# Nectin-3 (NECTIN3), Homo sapiens

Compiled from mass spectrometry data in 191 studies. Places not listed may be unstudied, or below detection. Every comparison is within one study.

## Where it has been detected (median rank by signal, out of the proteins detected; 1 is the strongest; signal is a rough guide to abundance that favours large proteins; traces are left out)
• urine  #830 of 2200 (5 studies, 660 to 1600)
• mesangial cells  #1700 of 6800 (1 study)
• dental pulp stem cells  #1500 of 4400 (1 study)
• 1BR3-hTERT cells  #2600 of 7400 (1 study)
• skin fibroblasts  #2500 of 6800 (2 studies, 2000 to 3100)
• IMR-90 cells  #2700 of 7500 (1 study)
• MRC-5 cells (Homo sapiens with Simian adenovirus Y25 with Severe acute respiratory syndrome coronavirus 2)  #2500 of 5900 (1 study)
• BT40 cells  #2200 of 4600 (1 study)
• MRC-5 cells  #2500 of 5900 (1 study)
• HT-1080 cells  #3100 of 8200 (3 studies, 2300 to 4200)
• mesenchymal stem cells  #2800 of 6300 (1 study)
• iPSC-derived midbrain dopaminergic neurons  #2900 of 6800 (2 studies, 2400 to 3400)
• ARPE-19 cells  #3200 of 8300 (1 study)
• colon goblet cells  #3100 of 6800 (1 study)
• meibomian gland carcinoma cells  #2400 of 3800 (1 study)
• GP2d cells  #3100 of 6200 (1 study)
• cholangiocytes  #3600 of 7500 (1 study)
• gingival fibroblasts (Homo sapiens with Human alphaherpesvirus 1)  #3000 of 5200 (1 study)
• stem cell-derived islets  #2900 of 4700 (1 study)
• HFFF-TERT fibroblasts (Homo sapiens with human cytomegalovirus)  #3600 of 7300 (1 study)
• pancreatic stellate cells  #2700 of 4200 (1 study)
• A549 cells (Homo sapiens with Influenza A virus)  #4000 of 8600 (1 study)
• dermal microvascular endothelial cells  #3500 of 6500 (1 study)
• TT cells  #4000 of 8100 (1 study)
• cerebral cortex  #3400 of 5600 (1 study)
• fibroblasts  #3800 of 7000 (4 studies, 2900 to 4300)
• cultured adipocytes  #3600 of 6000 (1 study)
• dermal fibroblasts  #3600 of 5800 (6 studies, 1600 to 4500)
• colon organoids  #4000 of 7500 (1 study)
• A549-ACE2 cells (Homo sapiens with Severe acute respiratory syndrome coronavirus 2)  #3600 of 6000 (2 studies, 3400 to 3800)
• QBI-293 cells  #4000 of 7000 (1 study)
• iPSC-derived myoblasts  #3600 of 5700 (1 study)
• choroid plexus organoids  #3800 of 6300 (1 study)
• DKFZ-BT40 cells  #3600 of 5600 (1 study)
• induced pluripotent stem cells  #4300 of 8000 (3 studies, 4300 to 5900)
• HCT116 cells  #4100 of 7100 (10 studies, middle half 3800 to 4400)
• A549-ACE2 cells  #3900 of 6300 (1 study)
• TIG-3 cells  #4000 of 6700 (1 study)
• fibroblasts (Homo sapiens with Murine respirovirus)  #4200 of 7300 (1 study)
• U251 cells  #3600 of 5400 (1 study)
• Huh7 cells (Homo sapiens with Severe acute respiratory syndrome coronavirus 2)  #4300 of 7600 (1 study)
• Calu-3 cells  #4300 of 7400 (2 studies)
• Huh7 cells  #4300 of 7500 (6 studies, 4000 to 4700)
• thoracic aorta  #4100 of 6800 (1 study)
• DKFZ-BT66 cells  #3800 of 5700 (1 study)
• A549 cells  #4100 of 6700 (4 studies, 3800 to 4300)
• OVCAR-3 cells  #4700 of 8700 (2 studies, 4200 to 5100)
• Ewing sarcoma cells  #4300 of 7300 (1 study)
• U-87 MG cells  #4300 of 7400 (1 study)
• HEK293T cells  #3800 of 5800 (7 studies, 2000 to 6900)
• HAP1 cells  #4300 of 7100 (3 studies, 3300 to 6400)
• BT-549 cells  #4300 of 7200 (2 studies, 3900 to 4700)
• renal proximal tubular epithelial cells  #4500 of 7500 (1 study)
• iPSC-derived neural cells  #4700 of 8300 (1 study)
• foreskin fibroblasts  #4400 of 7200 (1 study)
• iPSC-derived neurons  #4200 of 6600 (1 study)
• Calu-3 cells (Homo sapiens with Severe acute respiratory syndrome coronavirus 2)  #4500 of 7400 (3 studies, 4400 to 4600)
• 1321N1 cells  #5400 of 11000 (1 study)
• renal proximal tubular epithelial cells (Homo sapiens with BK polyomavirus)  #4600 of 7500 (1 study)
• transplanted colon organoids  #4300 of 6700 (1 study)
• RCC4 cells  #4200 of 6300 (1 study)
• LS180 cells  #5500 of 11000 (1 study)
• breast  #4100 of 5900 (1 study)
• 293T cells (Homo sapiens with Severe acute respiratory syndrome coronavirus 2)  #4600 of 7600 (1 study)
• A673 cells  #4200 of 6300 (1 study)
• Huh7 cells (Homo sapiens with MERS coronavirus)  #4500 of 6900 (1 study)
• WM239A cells  #4600 of 7200 (1 study)
• A549 cells (Homo sapiens with Simian adenovirus Y25 with Severe acute respiratory syndrome coronavirus 2)  #4300 of 6400 (1 study)
• HepG2 cells  #4800 of 7800 (3 studies, 4700 to 5100)
• A549-hACE2 cells  #4500 of 6700 (1 study)
• U2OS cells  #4700 of 7500 (2 studies, 4200 to 5200)
• HT-29 cells  #4700 of 7500 (1 study)
• 293T cells  #4800 of 7600 (1 study)
• MDA-MB-231 cells  #5400 of 9300 (4 studies, 4100 to 6100)
• HFFF2 cells  #4500 of 6700 (1 study)
• HMC3 cells  #5000 of 8100 (2 studies, 4400 to 5600)
• embryonic stem cells  #5400 of 9300 (2 studies, 5100 to 5700)
• SU.86.86 cells  #5000 of 7900 (1 study)
• A549-hACE2 cells (Homo sapiens with Severe acute respiratory syndrome coronavirus 2)  #4600 of 6700 (1 study)
• SEM cells  #5100 of 8100 (1 study)
• valve interstitial cells  #4900 of 7600 (1 study)
• HEK293 cells  #5400 of 8900 (3 studies, 5300 to 7000)
• Caco-2 cells (Homo sapiens with Severe acute respiratory syndrome coronavirus 2)  #4900 of 7400 (1 study)
• iPSC-derived astrocytes (Homo sapiens with JC polyomavirus)  #5000 of 7600 (1 study)
• endothelial colony forming cells  #5300 of 8300 (1 study)
• Mast97 cells  #5500 of 8700 (1 study)
• iPSC-derived neuronal cells  #5100 of 7600 (1 study)
• Caco-2 cells  #5000 of 7400 (1 study)
• LM2 cells  #5100 of 7400 (1 study)
• prefrontal cortex  #5500 of 8500 (1 study)
• kidney tubular epithelial cells  #5700 of 9200 (1 study)
• embryoid bodies  #5900 of 9500 (1 study)
• KYSE-270 cells  #5500 of 8300 (1 study)
• SK-MEL-147 cells  #5500 of 8000 (1 study)
• SH-SY5Y cells  #5800 of 9000 (2 studies)
• SK-MEL-28 cells  #7100 of 11000 (1 study)

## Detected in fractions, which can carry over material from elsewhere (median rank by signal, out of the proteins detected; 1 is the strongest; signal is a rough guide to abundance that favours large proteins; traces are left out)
• HFFF-TERT fibroblasts, cell surface  #48 of 1900 (2 studies, 28 to 69)
• HF-TERT fibroblasts, cell surface (Homo sapiens with human cytomegalovirus)  #50 of 1700 (1 study)
• pancreatic stellate cells, cell surface  #66 of 1800 (1 study)
• SEM cells, cell surface  #110 of 2400 (1 study)
• OVCAR-8 cells, cell surface  #180 of 1300 (1 study)
• MIA PaCa-2 cells, cell surface  #220 of 1300 (1 study)
• PANC-1 cells, cell surface  #290 of 1400 (1 study)
• L363 cells, cell surface  #530 of 3000 (1 study)
• pancreatic cancer cell lines, cell surface  #580 of 3600 (1 study)
• trophectoderm stem cells, extracellular vesicles  #490 of 2300 (1 study)
• NB-EBC1 cells, plasma membrane  #880 of 5000 (1 study)
• blood plasma, depleted of abundant proteins  #640 of 2600 (2 studies, 480 to 790)
• HCT116 cells, culture medium  #620 of 2500 (1 study)
• T128 cells, cell surface  #670 of 2800 (1 study)
• MRC-5 cells, membranes  #700 of 2800 (1 study)
• neuroblastoma xenograft, plasma membrane  #890 of 4400 (1 study)
• N/TERT keratinocytes, cell surface  #720 of 2800 (1 study)
• myoblasts, membranes  #760 of 3000 (1 study)
• plasma cells, cell surface  #830 of 3500 (1 study)
• A549 cells, early endosomes (Homo sapiens with Influenza A virus)  #1300 of 7400 (1 study)
• A549 cells, late endosomes (Homo sapiens with Influenza A virus)  #1600 of 7200 (1 study)

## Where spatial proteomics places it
• plasma membrane  U2OS cells, MRC-5 cells, HFFF2 cells, fibroblasts, HEK293 cells, SGBS preadipocytes, iNeurons, A549 cells

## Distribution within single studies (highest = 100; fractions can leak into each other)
• ovary cancer cell lines 100, autonomic ganglia cancer cell lines 99, central nervous system cancer cell lines 98, thyroid cancer cells 86, down to haematopoietic and lymphoid cancer cell lines 23
• BT-549 cells 100, MCF7 cells 23, HCC1187 cells 23, HCC1569 cells 20, down to LCC2 cells 13
• CAL-51 cells 100, MDA-MB-157 cells 84, SUM149PT cells 41, HCC1143 cells 29, down to MCF7 cells 16
• BT-549 cells 100, MDA-MB-231 cells 46, HCC1599 cells 43, HCC1937 cells 38, down to HCC2157 cells 27
• SEM cells cell surface 100, RS4;11 cells cell surface 1
• DND-41 cells 100, SEM cells 57, ALL-SIL cells 56, P12-ICHIKAWA cells 42, down to COG-LL-394h cells 5
• TT cells 100, SU.86.86 cells 42, KYSE-270 cells 33
• fractions of trophectoderm stem cells: extracellular vesicles 100, nanovesicles 9
• SK-N-AS cells 100, HEK293T cells 15, CAL-33 cells 8
• fractions of neural stem cells: nucleus 100, whole 45, cytosol 24
• fractions of MDA-MB-231 cells: small extracellular vesicles 100, blebbisomes 45, motile vesicles 30, large extracellular vesicles 20

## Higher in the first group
• human A375 melanoma cells; gemcitabine (20 nM, 24 h) vs untreated: 1.6x (n=3)
• human A375 melanoma cells; CR-1-31-B (10 nM, 36 h) vs DMSO: 1.8x (n=4)
• primary human coronary artery endothelial cells cultured for 7 days; 1% O2 vs 20% O2 for 7 days: quantified only in 1% O2 (n=5)
• cultured human cells; FBL knockdown vs scrambled control, 96 h: 2x (n=3)
• human HCC827 lung adenocarcinoma cells; gefitinib-resistant HCC827/GR vs parental HCC827: quantified only in GR resistant (n=3)
• human HEK cells with inducible His-tagged SPG7; doxycycline-induced SPG7 E409Q vs uninduced (DMSO): 1.9x (n=5)
• human HFFF-TERT fibroblasts; MG132 (from 2 h after infection) vs no MG132, in vaccinia virus infection at 12 h: 1.3x (n=3)
• human HMC3 microglial cells; narciclasine (24 h) vs DMSO: 1.7x (n=3)
• proliferative early-passage human IMR90 lung fibroblasts; Inflachromene (5 days) vs untreated: 2.1x (n=3)
• proliferative early-passage human IMR90 lung fibroblasts; DMAG-17 (3 days) vs untreated: 1.6x (n=3)
• H9 human embryonic stem cells differentiating into induced neurons by NGN2 induction; day 4 vs day 0 of neuronal differentiation: 2.1x (n=2)
• H9 human embryonic stem cells differentiating into induced neurons by NGN2 induction; day 6 vs day 0 of neuronal differentiation: 2.5x (n=2)
• H9 human embryonic stem cells differentiating into induced neurons by NGN2 induction; day 8 vs day 0 of neuronal differentiation: 1.8x (n=2)
• H9 human embryonic stem cells differentiating into induced neurons by NGN2 induction; day 10 vs day 0 of neuronal differentiation: 2.1x (n=2)
• H9 human embryonic stem cells differentiating into induced neurons by NGN2 induction; day 12 vs day 0 of neuronal differentiation: 1.8x (n=2)
• human SK-HEP-1 hepatocellular carcinoma cells; 3D culture vs 2D culture: 1.6x (n=4)
• human VCaP prostate cancer cells after 2 days in hormone-deprived medium; 1 nM R1881 for 14 h vs DMSO: 3.4x (n=3)
• human VCaP prostate cancer cells after 2 days in hormone-deprived medium; 1 nM R1881 for 28 h vs DMSO: 2x (n=3)

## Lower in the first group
• human ASC/TERT1 adipose-derived mesenchymal stem cells carrying an empty vector; osteogenic induction for 14 days vs growth medium (day 0), mock control cells: 2.5x (n=3)
• human ASC/TERT1 adipose-derived mesenchymal stem cells carrying a control shRNA vector; osteogenic induction for 14 days vs growth medium (day 0), control shRNA cells: 3.4x (n=3)
• high-abundance-protein-depleted serum from adult humans; COVID-19 patients vs healthy controls: 1.5x (n=7)
• cultured human cells; covalent PIN1 inhibitor CL41 vs DMSO: 1.8x (n=2)
• cultured human cells; covalent PIN1 inhibitor CL71 vs DMSO: 1.5x (n=2)
• embryoid bodies differentiated from human H9 embryonic stem cells vs human H9 embryonic stem cells; embryoid body differentiation vs undifferentiated stem cells: 1.4x (n=3)
• human HCT116 colorectal cancer cells; BRG1 knockout after 8 months vs early time point: 2.1x (n=2)
• human HCT116 cells with auxin-inducible degron-tagged UPF1; auxin-induced UPF1 depletion (24 h) vs DMSO: 1.9x (n=4)
• human HEK293 wild-type cells; hypoxia (1% O2, 1 week) vs normoxia (21% O2): 1.7x (n=3)
• human HFFF-TERT fibroblasts, cell-surface glycoprotein enrichment; vaccinia virus infection (18 h) vs mock: 1.7x (n=2)
• cell surface of human HF-TERT fibroblasts infected with HCMV for 72 h; HCMV lacking UL148 and UL148D vs wild-type HCMV: 1.8x (n=2)
• human hiPSC-derived Ngn2-induced neurons vs human hiPSCs; Ngn2-induced neurons (18 days) vs hiPSCs: 4.7x (n=2)
• H9 human embryonic stem cells differentiating into induced neurons by NGN2 induction; day 1 vs day 0 of neuronal differentiation: 1.4x (n=2)
• human iPSC-derived cells carrying doxycycline-inducible NGN2, cultured feeder-free; day 7 of neuronal induction vs undifferentiated iPSCs: 1.6x (n=3)
• human induced pluripotent stem cells 201B7 vs human dermal fibroblasts HDF1388 in culture; iPSC 201B7 vs parental dermal fibroblasts: 4.2x (n=3)
• human induced pluripotent stem cells differentiated into keratinocytes in culture; passage 0 vs day 17 of differentiation: 2.4x (n=5)
• human KGN granulosa tumor cells; PUM2 siRNA vs non-targeting siRNA: 2x (n=3)
• serum-free culture medium of human MDA-MB-231 breast cancer cells; palbociclib (7 days) vs DMSO: 1.6x (n=3)
• human SEM B-cell acute lymphoblastic leukemia cells carrying an auxin-inducible degron on CTCF; CTCF degradation by IAA (24 h) vs untreated: 1.3x (n=3)
• human SEM B-cell acute lymphoblastic leukemia cells carrying an auxin-inducible degron on CTCF; CTCF degradation by IAA (48 h) vs untreated: 1.3x (n=3)
• human SK-MEL-2 melanoma cells; CDS2 knockout vs control sgRNA: 2x (n=4)
• human pluripotent stem cells differentiating into cerebral organoids; 4 days vs 0 min of differentiation: 1.4x (n=4)
• PMA-differentiated human THP-1 macrophages; MVA infection (12 h) vs mock-infected (12 h): 2.1x (n=2)
• PMA-differentiated human THP-1 macrophages; MVA infection with cytosine arabinoside (12 h) vs mock-infected (12 h): 2x (n=2)
• human U251 glioblastoma cells; 1 µM L41 (72 h) vs untreated: 1.7x (n=3)
• human U251 glioblastoma cells; 10 µM L41 (72 h) vs untreated: 1.9x (n=3)

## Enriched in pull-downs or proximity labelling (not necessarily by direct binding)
• streptavidin pull-downs from human A2780 ovarian cancer cells expressing mycBirA*; mycBirA*-Rab11a vs mycBirA* alone: quantified only in Rab11a (n=4)
• streptavidin pull-downs from human A2780 ovarian cancer cells expressing mycBirA*; mycBirA*-Rab25 vs mycBirA* alone: quantified only in Rab25 (n=4)
• PhastID proximity-labeling streptavidin pull-downs from human A549 cells; wild-type KRAS PhastID pull-down vs no-bait control: 82x (n=3)
• PhastID proximity-labeling streptavidin pull-downs from human A549 cells; KRAS G12C PhastID pull-down vs no-bait control: 81x (n=3)
• PhastID proximity-labeling streptavidin pull-downs from human A549 cells; KRAS G12D PhastID pull-down vs no-bait control: 83x (n=3)
• PhastID proximity-labeling streptavidin pull-downs from human A549 cells; KRAS G12V PhastID pull-down vs no-bait control: 29x (n=3)
• streptavidin pull-downs of biotinylated proteins from CD9-knockout human A549 lung epithelial cells; CD9-TurboID vs cytosolic TurboID, 30 min biotin: quantified only in CD9 uninfected 30 min (n=3)
• streptavidin pull-downs of biotinylated proteins from CD9-knockout human A549 lung epithelial cells; CD9-TurboID vs cytosolic TurboID, 60 min biotin: quantified only in CD9 uninfected 60 min (n=3)
• streptavidin pull-downs of biotinylated proteins from CD9-knockout human A549 lung epithelial cells; CD9-TurboID vs cytosolic TurboID, 240 min biotin: quantified only in CD9 uninfected 240 min (n=3)
• streptavidin pull-downs of surface proximity-biotinylated proteins from human BLM melanoma cells; anti-PD-L1 proximity biotinylation pull-down vs IgG1 isotype control: 4x (n=3)
• streptavidin pull-downs of biotinylated proteins from human HEK293 cells; TurboID-CFTR WT pull-down vs non-transfected cells: quantified only in TurboID-CFTR WT (n=4)
• cell surface of human 293T cells; biotinylated glycoproteins vs non-biotinylated background, parental cells: 63x (n=4)
• cell surface of human 293T cells; biotinylated glycoproteins vs non-biotinylated background, TECPR2 mutant cells: 180x (n=4)
• streptavidin pull-downs from human HEK293T cells; miniTurbo-CSNK1G1 (30 min biotin) vs miniTurbo-V5 alone (60 min biotin): quantified only in CK1γ1 bait (n=3)
• streptavidin pull-downs of biotinylated proteins from human HEK293T cells; APEX2-HspB2 with equimolar HspB3 vs APEX2-NLS control: 2.3x (n=2)
• streptavidin pull-downs from human HLF hepatocellular carcinoma cells expressing doxycycline-induced BirA-tagged proteins; BirA-alpha-catenin pull-down vs BirA empty vector: quantified only in BirA-CTNNA1 (n=3)
• streptavidin pull-downs of biotinylated proteins from human MRC-5/hTERT lung fibroblasts expressing TurboID fusions; TYK2-TurboID vs TurboID-GFP-NES, both with IFN-α2 for 20 min: 15x (n=3)
• StcE E447D mucin pull-downs from human OVCAR-3 ovarian cancer cell lysate vs human OVCAR-3 ovarian cancer cell lysate; StcE E447D pull-down vs unenriched lysate: 450x (n=3)
• surface-biotinylated proteins from human U-87 MG glioblastoma cells; biotin-labelled surface pull-down vs no-biotin control: quantified only in U87 biotin (n=3)

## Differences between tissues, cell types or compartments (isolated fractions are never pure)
• conditioned medium of human DiFi colorectal cancer cells; supermeres vs extracellular vesicle pellet, 3D culture: quantified only in Supermere 3D (n=3)
• Homo sapiens; immortalized HCMEC/D3 cells vs primary HBMVEC: 2.5x higher (n=3)
• extracellular vesicles from human MDA-MB-231 breast cancer cells; MoVes vs small EVs: 3.2x lower (n=3)
• human neural stem cells; nucleus vs cytosol: 4x higher (n=4)
• Homo sapiens trophectoderm stem cells; extracellular vesicles vs whole cell lysate: 13x higher (n=6)

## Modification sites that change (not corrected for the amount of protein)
• S465 phosphorylation (Q9NQS3): human 59M ovarian cancer cells; CT45 siRNA vs control siRNA, untreated: 1.8x higher (n=4)
• S465 phosphorylation (Q9NQS3): human 59M ovarian cancer cells; CT45 siRNA vs control siRNA, carboplatin: 1.7x higher (n=4)
• S465 phosphorylation (Q9NQS3): human retinal pigment epithelial cells; USP7 inhibitor (2 h) vs untreated: 1.3x lower (n=3)
• S465 phosphorylation (Q9NQS3): human retinal pigment epithelial cells; USP7 inhibitor (4 h) vs untreated: 1.5x lower (n=2)
• S465 phosphorylation (Q9NQS3): human RPE1 epithelial cells; DYRK1B-SFB overexpression (doxycycline, 36 h) vs DYRK1B control line: 1.4x higher (n=2)
• S465 phosphorylation (Q9NQS3): human U251 glioblastoma cells; 10 µM L41 (72 h) vs untreated: 2x lower (n=4)
• S465 phosphorylation (Q9NQS3): human U251 glioblastoma cells; 10 µM ALGERNON (72 h) vs untreated: 2.1x higher (n=4)
• S469 phosphorylation (Q9NQS3): human 59M ovarian cancer cells; CT45 siRNA vs control siRNA, untreated: 1.9x higher (n=4)
• S469 phosphorylation (Q9NQS3): human 59M ovarian cancer cells; CT45 siRNA vs control siRNA, carboplatin: 1.7x higher (n=4)
• S469 phosphorylation (Q9NQS3): human OVCAR5 ovarian cancer cells; cisplatin for 24 h vs untreated, V5-CT45 cells: quantified only in CT45 untreated (n=4)
• S469 phosphorylation (Q9NQS3): human PANC-1 pancreatic carcinoma cells; vvDD-IL2 vaccinia virus infection vs mock: 1.3x higher (n=4)
• Y486 phosphotyrosine (Q9NQS3): orthotopic xenograft tumours of human HPAF-II pancreatic cancer cells in NSG mice; ETC-159 (56 h) vs vehicle: 2x lower (n=5)